**Proteome of sorted astrocytes from sham-operated 20-month-old male mice [1-340 of 6132]**

Astrocytes were purified by fluorescence-activated sorting with the ACSA-2 antibody from one brain hemisphere of aged (20-month-old) male C57BL/6 mice. These mice underwent sham surgery, a midline scalp incision without craniectomy or cortical impact, and serve as uninjured controls in a traumatic brain injury study. Cells were collected about a month after surgery.

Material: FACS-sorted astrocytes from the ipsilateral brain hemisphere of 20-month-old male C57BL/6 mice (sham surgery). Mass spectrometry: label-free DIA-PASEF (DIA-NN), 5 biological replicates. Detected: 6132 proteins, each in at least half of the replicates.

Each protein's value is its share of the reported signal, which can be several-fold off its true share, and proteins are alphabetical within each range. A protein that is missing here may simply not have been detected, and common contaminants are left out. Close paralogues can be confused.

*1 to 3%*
  Actb
  Ckb
  Hnrnpa2b1

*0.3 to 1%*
  Aco2
  Actbl2
  Aldh2
  Aldoc
  Atp1a2
  Atp5f1a
  Atp5f1b
  Ca2
  Calm3
  Cox5b
  Cs
  Dbi
  Eno1
  Gapdh
  Glud1
  Glul
  Gpd1
  Gstm1
  Gstm5
  H1-4
  H2ac20/Hist2h2aa1
  H2bc21
  H2bc7/H2bc9/H2bc4
  H4c1
  Hspa8
  Hspa9
  Hspe1
  Ndrg2
  Ppia
  Prdx1
  Prdx2
  Prdx4
  Prdx6
  Slc1a2
  Slc6a11
  Sod1
  Tuba1a
  Tuba4a
  Tubb2a
  Tubb4b
  Vim
  Ywhaz

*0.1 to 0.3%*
  Abat
  Acadl
  Acadm
  Acat1
  Aldh1l1
  Aldh5a1
  Aldh6a1
  Aldh7a1
  Aldoa
  Anxa5
  Apoe
  Asrgl1
  Atp1b1
  Atp5f1d
  Atp5me
  Atp5mk
  Atp5pb
  Atp5pd
  Atp5pf
  Banf1
  Calr
  Canx
  Cfl1
  Cnp
  Commd7
  Cox4i1
  Cox5a
  Cox6c
  Cox7a2
  Cox7c
  Ctsd
  Cyb5a
  Ddah1
  Dpysl2
  Dynll2
  Eci1
  Eef1a1
  Efhd2
  Elavl1
  Erh
  Etfa
  Etfb
  Fabp5
  Fkbp2
  Gamt
  Gatd3
  Gfap
  Gnao1
  Gnb2
  Gpd2
  Gstp1
  H1-0
  H1-2
  Hadhb
  Hint1
  Hnrnpa3
  Hnrnpd
  Hnrnpdl
  Hnrnph1
  Hnrnph3
  Hnrnpk
  Hnrnpl
  Hnrnpm
  Hnrnpu
  Hsp90aa1
  Hsp90ab1
  Hsp90b1
  Hspa5
  Hspd1
  Idh2
  Idh3a
  Ldhb
  Lmna
  Lmnb1
  Lmnb2
  Mdh1
  Mdh2
  Mif
  Mtatp8
  Mtco2
  Ndufa13
  Ndufa2
  Ndufa4
  Ndufb10
  Ndufb3
  Ndufs1
  Nif3l1
  Nipsnap2
  Nono
  Npm1
  Oat
  P4hb
  Pdha1
  Pebp1
  Pfn2
  Pgam1
  Pgk1
  Phgdh
  Pigs
  Pkm
  Prdx3
  Prdx5
  Prxl2a
  Psat1
  Pygb
  Qdpr
  Rab15
  Rab5c
  Rbmx
  Rcn2
  Rplp2
  Rpsa
  Rtn3
  S100a13
  S100b
  Scp2
  Sdha
  Sdhb
  Serpinb1a
  Sfpq
  Sfxn5
  Slc1a3
  Slc25a18
  Slc25a3
  Slc25a4
  Slc3a2
  Slc6a6
  Sod2
  Srsf2
  Srsf3
  Suclg2
  Taldo1
  Tkt
  Tmsb4x
  Tpi1
  Tra2b
  Tst
  Txn
  Ubb/Ubc/Rps27a/…
  Uqcrb
  Uqcrc1
  Uqcrfs1
  Vdac1
  Vdac2
  Ywhae
  Ywhag
  Ywhaq

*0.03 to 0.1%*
  Acaa2
  Acot1
  Acsbg1
  Acsf2
  Acsl6
  Acta2
  Adk
  Ahctf1
  Ahcyl1
  Ak1
  Ak3
  Alb
  Aldh4a1
  Aldh9a1
  Anp32a
  Arf5
  Arhgdia
  Atp1b2
  Atp5f1c
  Atp5f1e
  Bcas2
  C1qbp
  Calu
  Cend1
  Chchd3
  Cisd1
  Cotl1
  Cox6b1
  Crot
  Cryab
  Ddt
  Ddx39b
  Ddx5
  Decr1
  Dlat
  Dld
  Dlst
  Dsp
  Dstn
  Dynll1
  Eef1b
  Eef1d
  Eif4a2
  Eif5a
  Ezr
  Fasn
  Fth1
  Gdi2
  Gja1
  Glo1
  Glod4
  Gltp
  Gnb1
  Gng12
  Gng5
  Golgb1
  Gpi
  H3-5/H3-3a
  Hadha
  Hk1
  Hnrnpa0
  Hnrnpa1
  Hnrnpc
  Hsd17b4
  Idh1
  Immt
  Ivd
  Khsrp
  Lap3
  Ldha
  Macroh2a1
  Maob
  Marcks
  Mbp
  Mmut
  Mtarc2
  Myl1
  Myl6
  Ncl
  Ndufa7
  Ndufb1
  Ndufb4
  Ndufb5
  Ndufb8
  Ndufs3
  Ndufs5
  Ndufs6
  Ndufv2
  Nme1
  Nmral1
  Numa1
  Ogdh
  Oxct1
  Park7
  Pc
  Pdhb
  Pdia3
  Pfkm
  Pfn1
  Phpt1
  Plp1
  Pon2
  Ppa2
  Ppt1
  Prkcsh
  Psma7
  Ptpn23
  Pura
  Pygm
  Qki
  Rab11b
  Rab6a
  Rab7a
  Ran
  Rbbp7
  Rida
  Rpl11
  Rplp1
  S100a1
  S100a6
  Skp1
  Slc25a5
  Slc27a1
  Slc2a1
  Slc4a4
  Snrpd3
  Sptan1
  Sptbn1
  Srsf1
  Srsf4
  Srsf5
  Srsf7
  Stmn1
  Suclg1
  Sumo2
  Syncrip
  Tagln3
  Tardbp
  Timm13
  Tpm3
  Tpp1
  Tppp3
  Trap1
  Tubb2b
  Tubb4a
  Uqcrc2
  Vcp
  Ywhab

Creatine kinase B tops the list, tied with hnRNP A2/B1 at about 1.4% of the protein total, followed by actin. Typical astrocyte proteins also rank high: aldolase C, glutamine synthetase, NDRG2, the glutamate transporter GLT-1 (Slc1a2), the GABA transporter GAT3 (Slc6a11), the α2 Na+/K+-ATPase and S100B. Vimentin and glutamate dehydrogenase are also prominent, in line with astrocytic energy and glutamate metabolism. Histones also rank high.